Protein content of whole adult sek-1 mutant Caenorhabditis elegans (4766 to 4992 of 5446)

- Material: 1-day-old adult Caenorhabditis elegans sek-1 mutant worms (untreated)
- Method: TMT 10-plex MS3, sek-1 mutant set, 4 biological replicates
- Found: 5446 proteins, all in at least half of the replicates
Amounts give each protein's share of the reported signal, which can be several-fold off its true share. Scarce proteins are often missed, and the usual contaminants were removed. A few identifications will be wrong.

Gene,Name,Share (ppm)
sel-12,Presenilin sel-12,19
CELE_T21B6.3,Apple domain-containing protein,18
spe-46,Integral membrane protein,18
gld-4,Poly(A) RNA polymerase gld-4,18
otub-4,OTUBain deubiquitylating protease homolog,18
CELE_K02B12.5,Tonsoku-like protein,18
C25A11.2,BTB domain-containing protein,18
CELE_F29B9.1,Protein-lysine N-methyltransferase CELE_F29B9.1,18
pals-4,Protein containing ALS2cr12 (ALS2CR12) domain,18
CELE_F10G7.9,C3H1-type domain-containing protein,18
Y71F9B.2,"Phosphatidate cytidylyltransferase, mitochondrial",18
moc-2,MOlybdenum Cofactor biosynthesis,18
bud-13,BUD13 homolog,18
atl-1,Serine/threonine-protein kinase ATR,18
CELE_H43I07.1,OPA3-like protein,18
CELE_ZK899.2,Acyltransferase 3 domain-containing protein,18
rab-21,RAB family,18
tag-267,Major sperm protein,18
trak-1,TRAK1 and TRAK2 related,18
twk-8,TWiK family of potassium channels,18
frk-1,Fer-related kinase 1,18
tag-164,Major sperm protein,18
CELE_T05E7.1,BAAT_C domain-containing protein,18
CELE_W03F11.4,Protein-tyrosine-phosphatase,18
math-38,MATH (Meprin-associated Traf homology) domain containing,18
pigv-1,GPI mannosyltransferase pigv-1,18
smg-9,Nonsense-mediated mRNA decay factor SMG9,18
exo-1,EXOnuclease,18
CELE_K11D2.5,Mitochondrial transcription termination factor family protein,18
cfap-36,Cilia- and flagella-associated protein 36,18
adpr-1,ADiPose (Drosophila obesity gene) Related,18
szy-4,Suppressor of ZYg-1,18
CELE_F44G3.7,SERPIN domain-containing protein,18
C50B8.6,Uncharacterized protein,18
ceh-20,Homeobox protein ceh-20,18
CELE_R90.1,Protein kinase domain-containing protein,18
mrps-7,Small ribosomal subunit protein uS7m,17
epg-5,Ectopic P granules protein 5,17
lsl-1,C2H2-type domain-containing protein,17
unc-76,UNC-76,17
bir-1,Chromosomal passenger complex protein bir-1,17
cnnm-2,Metal transporter cnnm-2,17
mlk-1,Mitogen-activated protein kinase kinase kinase mlk-1,17
bcs-1,BCS1 (Mitochondrial chaperone) homolog,17
tbc-11,Rab GTPase-activating protein tbc-11,17
cyp-14a5,CYtochrome P450 family,17
cdc-14,Tyrosine-protein phosphatase cdc-14,17
ZK637.12,Uncharacterized protein ZK637.12,17
CELE_T04A11.1,Phenazine biosynthesis-like domain-containing protein,17
W09C3.4,Probable DNA-directed RNA polymerase III subunit RPC6,17
srdf-3,Polyprenal reductase,17
C34C6.4,Glucose-methanol-choline oxidoreductase N-terminal domain-containing protein,17
C32E12.4,Ubiquitin carboxyl-terminal hydrolase,17
CELE_F21D5.3,Multicopper oxidase,17
slc-25a26,SLC (SoLute Carrier) homolog,17
hlb-1,Liprin-beta homolog,17
nhx-5,Sodium/hydrogen exchanger,17
T05H10.4,Uncharacterized protein T05H10.4,17
CELE_F13D2.1,Alpha-2-macroglobulin domain-containing protein,17
dur-1,Dauer Up-Regulated,17
snpc-3.1,SNAPc (Small Nuclear RNA Activating Complex) homolog,17
C17E7.12,Uncharacterized protein,17
cpg-4,Chondroitin proteoglycan 4,17
Y48A5A.1,Protein SHQ1 homolog,17
CELE_D1069.3,Hyccin,17
CELE_K12H6.6,Uncharacterized protein,17
E02H1.5,Uncharacterized protein E02H1.5,17
CELE_F56C9.8,Secreted protein,17
C08F8.2,"ATP-dependent RNA helicase SUV3 homolog, mitochondrial",17
C10G11.6,Verprolin-like,17
CELE_ZC506.1,"alpha-1,2-Mannosidase",17
ZK632.12,Uncharacterized protein ZK632.12,17
lmtr-5,"Late endosomal/lysosomal adaptor, Mapk (MAPK) and mToR (MTOR) activator homolog",17
ZK632.11,Uncharacterized protein ZK632.11,17
rde-10,RNA interference defective protein 10,17
clec-66,C-type LECtin,17
CELE_Y34B4A.7,Methyltransferase-like protein 13,16
CELE_F49E8.7,BACK domain-containing protein,16
CELE_M162.7,Domain of unknown function WSN domain-containing protein,16
rol-3,Protein roller-3,16
CELE_T27E9.2,Cytochrome b-c1 complex subunit 6,16
CELE_T28F4.5,Mammalian cell Death Associated Protein related,16
zmp-3,Matrix metalloproteinase-C,16
dnj-22,DNaJ domain (Prokaryotic heat shock protein),16
CELE_F13B12.6,SH2 domain-containing protein,16
daf-36,Cholesterol 7-desaturase,16
tofu-2,Schlafen-like protein 2,16
CELE_F53F8.4,Domain of unknown function DB domain-containing protein,16
CELE_Y51F10.3,EGF-like domain-containing protein,16
clh-5,Chloride channel protein,16
sma-9,Transcription factor sma-9,16
mmab-1,MethylMalonic Aciduria type B homolog,16
CELE_F26A1.13,Smr domain-containing protein,16
nol-9,Polynucleotide 5'-hydroxyl-kinase nol-9,16
C11H1.9,CRAL-TRIO domain-containing protein,16
egg-2,LDL receptor repeat-containing protein egg-2,16
mys-2,Histone acetyltransferase,16
ges-1,Gut esterase 1,16
CELE_F13B6.2,CUB_2 domain-containing protein,16
clec-209,C-type LECtin,16
CELE_Y71F9B.9,3-hydroxyacyl-CoA dehydrogenase,16
npp-18,Nucleoporin SEH1,16
rpb-3,RNA Polymerase II (B) subunit,16
CELE_Y50D4A.4,Mic1 domain-containing protein,16
cat-1,Uncharacterized protein,16
C43E11.5,Tyrosine-protein phosphatase domain-containing protein,16
plx-1,Sema domain-containing protein,16
CELE_Y69H2.3,Follistatin-like domain-containing protein,16
CELE_F56C11.6,Carboxylic ester hydrolase,16
CELE_F13H10.8,Small subunit of serine palmitoyltransferase,16
ima-1,Importin subunit alpha-1,16
CELE_T04B8.5,Solute carrier family 12 member 9,16
dhs-15,"DeHydrogenases, Short chain",16
CELE_R07B7.2,PUM-HD domain-containing protein,16
hex-3,HEXosaminidase,16
ddl-1,WASH complex subunit homolog 3,16
C17H12.2,Mab-21 domain-containing protein,16
CELE_E01A2.1,GCS light chain,16
B0511.12,Pecanex-like protein,16
lys-5,Lysozyme-like protein 5,16
rin-1,RIN (Ras/Rab INteractor) homolog,16
taf-11.2,TAF (TBP-associated transcription factor) family,16
dph-2,2-(3-amino-3-carboxypropyl)histidine synthase subunit 2,16
Y67D2.5,N-acetyltransferase 9-like protein,16
C23G10.7,Probable tRNA (uracil-O(2)-)-methyltransferase,16
C02F4.4,Uncharacterized protein,16
CELE_ZC373.2,Secreted protein,15
CELE_W05F2.3,Transmembrane protein,15
CELE_F46B6.5,LisH domain-containing protein,15
CELE_Y55D9A.2,G-patch domain-containing protein,15
CELE_M28.8,Protein tweety homolog,15
rig-4,Protein sidekick homolog,15
far-8,Fatty Acid/Retinol binding protein,15
CELE_F19C6.4,Peptidase_M13 domain-containing protein,15
CELE_K07E8.6,Cdc37 Hsp90 binding domain-containing protein,15
CELE_W04D2.4,C2H2-type domain-containing protein,15
C50F4.6,Cold-shock protein,15
rfc-2,RFC (DNA replication factor) family,15
CELE_F42A10.9,Gamma-glutamylcyclotransferase family protein,15
T19C3.2,Uncharacterized protein T19C3.2,15
CELE_F22E5.9,Transmembrane protein,15
eri-12,Enhanced RNAI (RNA interference),15
CELE_F45G2.7,COMM domain-containing protein,15
cpt-6,Carnitine Palmitoyl Transferase,15
ndx-1,Putative nudix hydrolase 1,15
sqv-3,Xylosylprotein 4-beta-galactosyltransferase,15
B0035.13,Fungal lipase-type domain-containing protein,15
CELE_T12E12.3,Double-strand telomeric DNA-binding proteins 2,15
snf-1,Sodium: Neurotransmitter symporter Family,15
plc-3,"1-phosphatidylinositol 4,5-bisphosphate phosphodiesterase gamma plc-3",15
tre-4,Trehalase,15
2O16,2O16,15
C52D10.3,DUF4140 domain-containing protein,15
CELE_F49B2.6,Aminopeptidase,15
CELE_Y39H10A.6,CTLH domain-containing protein,15
CELE_F01D5.6,TPM domain-containing protein,15
C34F6.10,Fibronectin type-III domain-containing protein,15
CELE_W02A11.1,tRNA (adenine(58)-N(1))-methyltransferase catalytic subunit TRMT61A,15
CELE_Y106G6D.5,Helicase ATP-binding domain-containing protein,15
CELE_ZK909.3,"Guanosine-3',5'-bis(diphosphate) 3'-pyrophosphohydrolase MESH1",15
cup-15,Coelomocyte uptake defective protein 15,15
exc-7,RRM domain-containing protein,15
CELE_Y43F4B.9,methylated diphthine methylhydrolase,15
chtb-1,Chitin binding domain (ChtBD2) containing chtb-1,15
CELE_T25B2.2,Uncharacterized protein,15
CELE_F26H9.2,Phosphatase and actin regulator 2,15
C52A10.1,Carboxylic ester hydrolase,15
C05E7.1,GM2 Activator Protein family member,15
gon-2,Transient receptor potential channel,15
C24A1.3,Uncharacterized protein,15
nprl-2,Nitrogen Permease Regulator Like homolog,15
wht-7,WHiTe (Drosophila) related ABC transporter,15
fzr-1,FiZzy Related family,15
far-7,Fatty Acid/Retinol binding protein,15
CELE_F38E9.1,PLCXc domain-containing protein,15
C25F9.11,PH domain-containing protein,15
CELE_Y50D7A.3,phosphorylase kinase,15
cyl-1,Cyclin L homolog cyl-1,15
CELE_K09E4.1,Protein kinase domain-containing protein,14
CELE_Y48G1C.10,Myotubularin phosphatase domain-containing protein,14
sftd-3,Vesicle transport protein,14
pch-2,Putative pachytene checkpoint protein 2,14
tipn-1,Protein TIPIN homolog,14
sel-13,Suppressor/Enhancer of Lin-12,14
pole-2,Probable DNA polymerase epsilon subunit 2,14
magu-3,MAGUK family,14
CELE_W01F3.2,Uncharacterized protein,14
CELE_F47B3.1,Protein-tyrosine-phosphatase,14
CELE_F21D5.6,Ribonuclease H2 subunit B wHTH domain-containing protein,14
skr-16,SKp1 Related (Ubiquitin ligase complex component),14
arrd-7,ARRestin Domain protein,14
aho-3,Alpha/beta hydrolase domain-containing protein aho-3,14
CELE_K11G9.2,Carboxylic ester hydrolase,14
C55A6.3,"DeHydrogenases, Short chain",14
tsp-11,Tetraspanin,14
ssup-72,RNA polymerase II subunit A C-terminal domain phosphatase ssup-72,14
tam-1,Tandem Array expression Modifier,14
CELE_F36D3.4,Major sperm protein,14
pcp-2,Prolyl Carboxy Peptidase like,14
tftc-3,Transcription Factor ThreeC subunit (GTF3C homolog),14
CELE_T12D8.5,Secreted protein,14
CELE_Y105E8B.9,Beta-glucuronidase,14
zig-7,Zwei Ig domain protein zig-7,14
CELE_D1086.1,T20D4.11-like domain-containing protein,14
CELE_T23F2.2,Uncharacterized protein,14
vps-51,Vacuolar protein sorting-associated protein 51 homolog,14
hpl-1,Chromobox protein homolog hpl-1,14
rabx-5,RAB eXchange factor,14
slc-25a42,SLC (SoLute Carrier) homolog,14
ptl-1,Microtubule-associated protein,14
bir-2,Baculoviral IAP repeat-containing protein bir-2,14
CELE_Y105C5A.24,Protein kinase domain-containing protein,14
CELE_Y49E10.16,Fungal lipase-type domain-containing protein,13
CELE_Y43F4B.7,Amino acid transporter transmembrane domain-containing protein,13
CELE_K02F6.3,Domain of unknown function WSN domain-containing protein,13
mfn-1,Mitoferrin,13
CELE_F08F8.4,N-acetyltransferase ESCO2,13
rga-3,Rho GTPase Activating protein,13
cec-4,Chromo domain-containing protein cec-4,13
ttr-3,Transthyretin-like protein 3,13
crls-1,Cardiolipin synthase (CMP-forming),13
CELE_Y53H1B.2,Slit-like 3 protein,13
CELE_T28D6.7,START domain-containing protein 10,13
ugt-9,UDP-GlucuronosylTransferase,13
CELE_Y48E1C.4,SnoaL-like domain-containing protein,13
C46H11.2,Flavin-containing monooxygenase,13
paqr-2,Progestin and AdipoQ Receptor family,13